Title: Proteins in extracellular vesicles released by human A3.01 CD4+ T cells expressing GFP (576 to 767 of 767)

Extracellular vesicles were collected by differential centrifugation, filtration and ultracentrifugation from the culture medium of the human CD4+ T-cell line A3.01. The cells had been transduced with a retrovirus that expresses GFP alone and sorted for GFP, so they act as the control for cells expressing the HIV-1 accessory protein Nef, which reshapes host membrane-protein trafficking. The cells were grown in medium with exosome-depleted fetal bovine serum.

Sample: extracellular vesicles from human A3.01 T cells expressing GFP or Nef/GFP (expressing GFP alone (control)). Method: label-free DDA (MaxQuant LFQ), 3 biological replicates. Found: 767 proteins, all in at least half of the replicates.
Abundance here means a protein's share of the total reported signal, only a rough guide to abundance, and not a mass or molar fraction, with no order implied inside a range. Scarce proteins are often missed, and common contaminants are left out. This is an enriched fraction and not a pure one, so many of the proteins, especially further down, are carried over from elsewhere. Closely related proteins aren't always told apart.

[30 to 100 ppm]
- ABCC1 Multidrug resistance-associated protein 1 [P33527]; annotated in: cell membrane and basolateral cell membrane
- AIMP2 Aminoacyl tRNA synthase complex-interacting multifunctional protein 2 [Q13155]; annotated in: cytoplasm and cytosol
- APEH Acylamino-acid-releasing enzyme [P13798]; annotated in: cytoplasm
- ASNS Asparagine synthetase [glutamine-hydrolyzing] [P08243]
- BAG2 BAG family molecular chaperone regulator 2 [O95816]
- CCAR2 Cell cycle and apoptosis regulator protein 2 [Q8N163]; annotated in: nucleus and cytoplasm
- COPA Coatomer subunit alpha [Q27954]; annotated in: cytoplasm and Golgi
- COPG1 Coatomer subunit gamma-1 [Q9Y678]; annotated in: cytoplasm and Golgi
- CSNK1G3/CSNK1G2 Casein kinase I isoform gamma-3 [Q9Y6M4]; annotated in: cytoplasm
- CTPS1 CTP synthase 1 [P17812]; annotated in: cytoplasm and cytosol
- DBNL Drebrin-like protein [Q9UJU6]; annotated in: cytoplasm and cytoskeleton
- DDX5 Probable ATP-dependent RNA helicase DDX5 [P17844]; annotated in: nucleus and nucleolus
- DHX15 ATP-dependent RNA helicase DHX15 [O43143]; annotated in: nucleus and nucleolus
- EDC4 Enhancer of mRNA-decapping protein 4 [Q6P2E9]; annotated in: cytoplasm and p-body
- FAM234A Protein FAM234A [Q9H0X4]; annotated in: membrane
- FLVCR1 Choline/ethanolamine transporter FLVCR1 [Q9Y5Y0]; annotated in: cell membrane and mitochondrion
- GALK1 Galactokinase [P51570]
- GLO1 Lactoylglutathione lyase [Q04760]
- GNA15 Guanine nucleotide-binding protein subunit alpha-15 [P30679]
- GNG2 Guanine nucleotide-binding protein G(I)/G(S)/G(O) subunit gamma-2 [P63212]; annotated in: cell membrane
- GRK6 G protein-coupled receptor kinase 6 [P43250]; annotated in: membrane
- HNRNPA1 Heterogeneous nuclear ribonucleoprotein A1 [P09867]; annotated in: nucleus and cytoplasm
- HNRNPR Heterogeneous nuclear ribonucleoprotein R [O43390]; annotated in: nucleus and microsome
- HSPA5 Endoplasmic reticulum chaperone BiP [Q0VCX2]; annotated in: endoplasmic reticulum and melanosome
- HSPH1 Heat shock protein 105 kDa [Q92598]; annotated in: cytoplasm
- ITCH/WWP2/WWP1 E3 ubiquitin-protein ligase Itchy homolog [Q96J02]; annotated in: cell membrane and cytoplasm
- ITGA2 Integrin alpha-2 [P17301]; annotated in: membrane
- ITK Tyrosine-protein kinase ITK/TSK [Q08881]; annotated in: cytoplasm and nucleus
- LIME1 Lck-interacting transmembrane adapter 1 [Q9H400]; annotated in: cell membrane
- MAPRE2 Microtubule-associated protein RP/EB family member 2 [Q3SZP2]; annotated in: cytoplasm and cytoskeleton
- NECTIN1 Nectin-1 [Q15223]; annotated in: cell membrane and cell junction
- OLA1 Obg-like ATPase 1 [Q2HJ33]; annotated in: cytoplasm and nucleus
- OXSR1 Serine/threonine-protein kinase OSR1 [O95747]; annotated in: cytoplasm
- PALS2 Protein PALS2 [Q9NZW5]; annotated in: membrane
- PLEKHO1 Pleckstrin homology domain-containing family O member 1 [Q53GL0]; annotated in: cell membrane and nucleus
- PLXNB2 Plexin-B2 [O15031]; annotated in: cell membrane
- PLXND1 Plexin-D1 [Q9Y4D7]; annotated in: cell membrane and cell projection
- PPP2R1A Serine/threonine-protein phosphatase 2A 65 kDa regulatory subunit A alpha isoform [P30153]; annotated in: cytoplasm and nucleus
- PRPF40A Pre-mRNA-processing factor 40 homolog A [O75400]; annotated in: nucleus
- PSMD1 26S proteasome non-ATPase regulatory subunit 1 [Q99460]
- RANBP1 Ran-specific GTPase-activating protein [P43487]
- RBBP4 Histone-binding protein RBBP4 [Q3MHL3]; annotated in: nucleus and chromosome
- RIPOR2 Rho family-interacting cell polarization regulator 2 [Q9Y4F9]; annotated in: cytoplasm and cytoskeleton
- RNH1 Ribonuclease inhibitor [P13489]; annotated in: cytoplasm and nucleus
- RPA3 Replication protein A 14 kDa subunit [P35244]; annotated in: nucleus
- RPL9 Large ribosomal subunit protein uL6 [P32969]; annotated in: cytoplasm
- SH3BGRL Adapter SH3BGRL [O75368]; annotated in: cytoplasm and cytosol
- SLC12A7 Solute carrier family 12 member 7 [Q9Y666]; annotated in: cell membrane
- STX6 Syntaxin-6 [O43752]; annotated in: Golgi and recycling endosome membrane
- SUPT16H FACT complex subunit SPT16 [Q9Y5B9]; annotated in: nucleus and chromosome
- TKT Transketolase [P29401]
- TPM4 Tropomyosin alpha-4 chain [P67936]; annotated in: cytoplasm and cytoskeleton
- UBASH3B Ubiquitin-associated and SH3 domain-containing protein B [Q8TF42]; annotated in: cytoplasm and nucleus
- UPF1 Regulator of nonsense transcripts 1 [Q92900]; annotated in: cytoplasm and p-body
- WASF1 Actin-binding protein WASF1 [Q0IIJ3]; annotated in: cytoplasm and cytoskeleton
- YES1/SRC Tyrosine-protein kinase Yes [P07947]; annotated in: cell membrane and cytoplasm

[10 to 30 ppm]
- ABI2 Abl interactor 2 [Q9NYB9]; annotated in: cytoplasm and nucleus
- ABRACL Costars family protein ABRACL [Q9P1F3]
- ACO1 Cytoplasmic aconitate hydratase [Q0VCU1]; annotated in: cytoplasm and cytosol
- ACP1 Low molecular weight phosphotyrosine protein phosphatase [P24666]; annotated in: cytoplasm
- ALDH16A1 Aldehyde dehydrogenase family 16 member A1 [Q8IZ83]
- ANK1 Ankyrin-1 [P16157]; annotated in: cytoplasm and cytoskeleton
- ARF4 ADP-ribosylation factor 4 [P18085]; annotated in: Golgi and membrane
- ARPC2 Actin-related protein 2/3 complex subunit 2 [O15144]; annotated in: cytoplasm and cytoskeleton
- ATP5F1B ATP synthase F(1) complex catalytic subunit beta, mitochondrial [P00829]; annotated in: mitochondrion
- ATP6V1A V-type proton ATPase catalytic subunit A [P38606]; annotated in: cytoplasm and cytosol
- BCAT1 Branched-chain-amino-acid aminotransferase, cytosolic [P54687]; annotated in: cytoplasm
- BCR Breakpoint cluster region protein [P11274]; annotated in: postsynaptic density and cell projection
- CAND1 Cullin-associated NEDD8-dissociated protein 1 [A7MBJ5]; annotated in: cytoplasm and nucleus
- CAPN1 Calpain-1 catalytic subunit [Q27970]; annotated in: cytoplasm and cell membrane
- CARM1 Histone-arginine methyltransferase CARM1 [Q86X55]; annotated in: nucleus and cytoplasm
- CC2D1A Coiled-coil and C2 domain-containing protein 1A [Q6P1N0]; annotated in: cytoplasm and nucleus
- CD320 CD320 antigen [Q9NPF0]; annotated in: cell membrane
- CDK5 Cyclin-dependent kinase 5 [Q02399]; annotated in: nucleus and cytoplasm
- CHORDC1 Cysteine and histidine-rich domain-containing protein 1 [Q29RL2]
- CLEC3B Tetranectin [Q2KIS7]; annotated in: secreted
- CLEC4A C-type lectin domain family 4 member A [Q9UMR7]; annotated in: cell membrane
- CMPK1 UMP-CMP kinase [Q2KIW9]; annotated in: nucleus and cytoplasm
- CNDP2 Cytosolic non-specific dipeptidase [Q96KP4]; annotated in: cytoplasm
- COBLL1 Cordon-bleu protein-like 1 [Q53SF7]
- CSE1L Exportin-2 [A5D785]; annotated in: cytoplasm and nucleus
- CSRP1 Cysteine and glycine-rich protein 1 [Q3MHY1]; annotated in: nucleus
- DAAM1 Disheveled-associated activator of morphogenesis 1 [Q9Y4D1]; annotated in: cytoplasm and cytoskeleton
- DAB1 Disabled homolog 1 [O75553]; annotated in: cytoplasm
- DAG1 Dystroglycan 1 [Q14118]; annotated in: secreted and extracellular space
- DBN1 Drebrin [Q16643]; annotated in: cytoplasm and cell projection
- DKC1 H/ACA ribonucleoprotein complex subunit DKC1 [O60832]; annotated in: nucleus and nucleolus
- DNAJC13 DnaJ homolog subfamily C member 13 [O75165]; annotated in: early endosome and early endosome membrane
- DNM2 Dynamin-2 [P50570]; annotated in: cytoplasm and cytoskeleton
- DPY30 Protein dpy-30 homolog [Q2NKU6]; annotated in: nucleus and Golgi
- DTX1 E3 ubiquitin-protein ligase DTX1 [Q86Y01]; annotated in: cytoplasm and nucleus
- EEF1D Elongation factor 1-delta [P29692]; annotated in: nucleus
- EIF2S1 Eukaryotic translation initiation factor 2 subunit 1 [P68102]; annotated in: cytoplasm and stress granule
- EIF2S3 Eukaryotic translation initiation factor 2 subunit 3 [Q2KHU8]; annotated in: cytoplasm and cytosol
- EIF3B Eukaryotic translation initiation factor 3 subunit B [P55884]; annotated in: cytoplasm and stress granule
- EIF3E Eukaryotic translation initiation factor 3 subunit E [Q3T102]; annotated in: cytoplasm and nucleus
- EIF3F Eukaryotic translation initiation factor 3 subunit F [O00303]; annotated in: cytoplasm
- EIF3M Eukaryotic translation initiation factor 3 subunit M [Q3T148]; annotated in: cytoplasm
- EIF6 Eukaryotic translation initiation factor 6 [Q9TU47]; annotated in: cytoplasm and nucleus
- ELOC Elongin-C [Q2KII4]; annotated in: nucleus
- ESYT1 Extended synaptotagmin-1 [Q9BSJ8]; annotated in: endoplasmic reticulum and cell membrane
- FAM3C Protein FAM3C [Q92520]; annotated in: secreted and cytoplasmic vesicle
- FARSA Phenylalanine--tRNA ligase alpha subunit [Q9Y285]; annotated in: cytoplasm
- FMOD Fibromodulin [P13605]; annotated in: secreted and extracellular space
- GEMIN5 Gem-associated protein 5 [Q8TEQ6]; annotated in: nucleus and nucleoplasm
- GFPT1 Glutamine--fructose-6-phosphate aminotransferase [isomerizing] 1 [Q06210]
- GOT1 Aspartate aminotransferase, cytoplasmic [P17174]; annotated in: cytoplasm
- GPSM3 G-protein-signaling modulator 3 [Q9Y4H4]; annotated in: cytoplasm
- GRK2 Beta-adrenergic receptor kinase 1 [P21146]; annotated in: cytoplasm and cell membrane
- HNRNPA3 Heterogeneous nuclear ribonucleoprotein A3 [P51991]; annotated in: nucleus
- HUWE1 E3 ubiquitin-protein ligase HUWE1 [Q7Z6Z7]; annotated in: cytoplasm and nucleus
- HYOU1 Hypoxia up-regulated protein 1 [Q9Y4L1]; annotated in: endoplasmic reticulum
- IPO9 Importin-9 [Q96P70]; annotated in: cytoplasm and nucleus
- JPT1 Jupiter microtubule associated homolog 1 [Q9UK76]; annotated in: nucleus and cytoplasm
- KPNA2 Importin subunit alpha-1 [P52292]; annotated in: cytoplasm and nucleus
- LAMC1 Laminin subunit gamma-1 [P11047]; annotated in: secreted and extracellular space
- LGALS9 Galectin-9 [O00182]; annotated in: cytoplasm and nucleus
- LMNB1 Lamin-B1 [P20700]; annotated in: nucleus
- MCM2 DNA replication licensing factor MCM2 [P49736]; annotated in: nucleus and chromosome
- MCM3 DNA replication licensing factor MCM3 [P25205]; annotated in: nucleus and chromosome
- MCM6 DNA replication licensing factor MCM6 [Q2KIZ8]; annotated in: nucleus and chromosome
- MINK1 Misshapen-like kinase 1 [Q8N4C8]; annotated in: cytoplasm and postsynaptic density
- NCAPD2 Condensin complex subunit 1 [Q15021]; annotated in: nucleus and cytoplasm
- NCKAP1 Nck-associated protein 1 [Q9Y2A7]; annotated in: cell membrane and cell projection
- NCL Nucleolin [P19338]; annotated in: nucleus and nucleolus
- NF2 Merlin [P35240]; annotated in: cell projection and filopodium membrane
- NSUN2 RNA cytosine C(5)-methyltransferase NSUN2 [Q08J23]; annotated in: nucleus and nucleolus
- PA2G4 Proliferation-associated protein 2G4 [Q9UQ80]; annotated in: cytoplasm and nucleus
- PACSIN3 Protein kinase C and casein kinase substrate in neurons protein 3 [Q9UKS6]; annotated in: cytoplasm and cell membrane
- PAK2/PAK3/PAK1 Serine/threonine-protein kinase PAK 2 [Q13177]; annotated in: cytoplasm and nucleus
- PCNA Proliferating cell nuclear antigen [Q3ZBW4]; annotated in: nucleus
- PFAS Phosphoribosylformylglycinamidine synthase [O15067]; annotated in: cytoplasm
- PKN1 Serine/threonine-protein kinase N1 [Q16512]; annotated in: cytoplasm and nucleus
- PKP4/CTNND2 Plakophilin-4 [Q99569]; annotated in: cell junction and desmosome
- PNMA2 Paraneoplastic antigen Ma2 [Q9UL42]; annotated in: nucleus and nucleolus
- POLR2H DNA-directed RNA polymerases I, II, and III subunit RPABC3 [P52434]; annotated in: nucleus and nucleolus
- PRKAA1/PRKAA2 5'-AMP-activated protein kinase catalytic subunit alpha-1 [Q13131]; annotated in: cytoplasm and nucleus
- PRMT5 Protein arginine N-methyltransferase 5 [A7YW45]; annotated in: cytoplasm and nucleus
- PSMD13 26S proteasome non-ATPase regulatory subunit 13 [Q5E964]
- PTPN6 Tyrosine-protein phosphatase non-receptor type 6 [P29350]; annotated in: cytoplasm and nucleus
- PURA/PURB Transcriptional activator protein Pur-alpha [Q00577]; annotated in: nucleus
- QARS1 Glutamine--tRNA ligase [P47897]; annotated in: cytoplasm and cytosol
- RAB3D Ras-related protein Rab-3D [O95716]; annotated in: cell membrane
- RARS1 Arginine--tRNA ligase, cytoplasmic [P54136]; annotated in: cytoplasm and cytosol
- RASA2 Ras GTPase-activating protein 2 [Q15283]; annotated in: cytoplasm and perinuclear region
- RASA3 Ras GTPase-activating protein 3 [Q14644]; annotated in: cell membrane
- RPS14 Small ribosomal subunit protein uS11 [P62263]; annotated in: cytoplasm and nucleus
- RPS17 Small ribosomal subunit protein eS17 [A5PK63]; annotated in: cytoplasm and nucleus
- RRM1 Ribonucleoside-diphosphate reductase large subunit [P23921]; annotated in: cytoplasm
- RTN4RL2 Reticulon-4 receptor-like 2 [Q86UN3]; annotated in: cell membrane and membrane raft
- SEPTIN1 Septin-1 [A5PJU9]; annotated in: cytoplasm and cytoskeleton
- SEPTIN2 Septin-2 [Q15019]; annotated in: cytoplasm and cytoskeleton
- SERPINA10 Protein Z-dependent protease inhibitor [Q9UK55]; annotated in: secreted
- SF3B3 Splicing factor 3B subunit 3 [A0JN52]; annotated in: nucleus
- SLA Src-like-adapter [Q13239]; annotated in: cytoplasm and endosome
- SLC12A2 Solute carrier family 12 member 2 [P55011]; annotated in: basolateral cell membrane
- SRGAP2 SLIT-ROBO Rho GTPase-activating protein 2 [O75044]; annotated in: cell membrane and cell projection
- SRP72 Signal recognition particle subunit SRP72 [O76094]; annotated in: cytoplasm and endoplasmic reticulum
- STS Steryl-sulfatase [P08842]; annotated in: cytoplasmic vesicle and secretory vesicle
- TBC1D10B TBC1 domain family member 10B [Q4KMP7]; annotated in: cytoplasm and cell membrane
- TGFBR1 TGF-beta receptor type-1 [O46680]; annotated in: cell membrane and cell junction
- THBS4 Thrombospondin-4 [Q3SWW8]; annotated in: endoplasmic reticulum and sarcoplasmic reticulum
- TM9SF2 Transmembrane 9 superfamily member 2 [Q99805]; annotated in: endosome membrane and Golgi
- TMC6 Transmembrane channel-like protein 6 [Q7Z403]; annotated in: endoplasmic reticulum and Golgi
- TMOD3 Tropomodulin-3 [Q9NYL9]; annotated in: cytoplasm and cytoskeleton
- TNFRSF8 Tumor necrosis factor receptor superfamily member 8 [P28908]; annotated in: cell membrane and cytoplasm
- TNPO3 Transportin-3 [Q9Y5L0]; annotated in: nucleus and cytoplasm
- TRIM25 E3 ubiquitin/ISG15 ligase TRIM25 [Q14258]; annotated in: cytoplasm and stress granule
- TSPAN15 Tetraspanin-15 [O95858]; annotated in: cell membrane and late endosome membrane
- TTC7B Tetratricopeptide repeat protein 7B [Q86TV6]; annotated in: cytoplasm and cytosol
- TTLL12 Tubulin--tyrosine ligase-like protein 12 [Q14166]; annotated in: cytoplasm and midbody
- TWF1 Twinfilin-1 [Q12792]; annotated in: cytoplasm and cytoskeleton
- TXN Thioredoxin [P10599]; annotated in: nucleus and cytoplasm
- UCHL3 Ubiquitin carboxyl-terminal hydrolase isozyme L3 [P15374]; annotated in: cytoplasm
- VAMP3 Vesicle-associated membrane protein 3 [Q2KJD2]; annotated in: early endosome membrane and recycling endosome membrane
- VARS1 Valine--tRNA ligase [P26640]
- VPS29 Vacuolar protein sorting-associated protein 29 [Q3T0M0]; annotated in: cytoplasm and membrane
- VPS35 Vacuolar protein sorting-associated protein 35 [Q2HJG5]; annotated in: cytoplasm and membrane
- VPS37A Vacuolar protein sorting-associated protein 37A [Q8NEZ2]; annotated in: late endosome membrane and nucleus

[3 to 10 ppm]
- AASDHPPT L-aminoadipate-semialdehyde dehydrogenase-phosphopantetheinyl transferase [Q9NRN7]; annotated in: cytoplasm and cytosol
- AP2A1 AP-2 complex subunit alpha-1 [O95782]; annotated in: cell membrane and membrane
- CHD4/CHD3 Chromodomain-helicase-DNA-binding protein 4 [Q14839]; annotated in: nucleus and cytoplasm
- EXOC2 Exocyst complex component 2 [Q96KP1]; annotated in: midbody and midbody ring
- FARSB Phenylalanine--tRNA ligase beta subunit [Q9NSD9]; annotated in: cytoplasm
- GPC2 Glypican-2 [Q8N158]; annotated in: cell membrane and secreted
- KIF11 Kinesin-like protein KIF11 [P52732]; annotated in: cytoplasm and cytoskeleton
- LTA4H Leukotriene A-4 hydrolase [P09960]; annotated in: cytoplasm
- MTA2 Metastasis-associated protein MTA2 [O94776]; annotated in: nucleus
- NRXN1 Neurexin-1 [Q9ULB1]; annotated in: presynaptic cell membrane
- RFC4 Replication factor C subunit 4 [P35249]; annotated in: nucleus
- USP14 Ubiquitin carboxyl-terminal hydrolase 14 [Q0IIF7]; annotated in: cytoplasm and cell membrane
- XPO5 Exportin-5 [Q9HAV4]; annotated in: nucleus and cytoplasm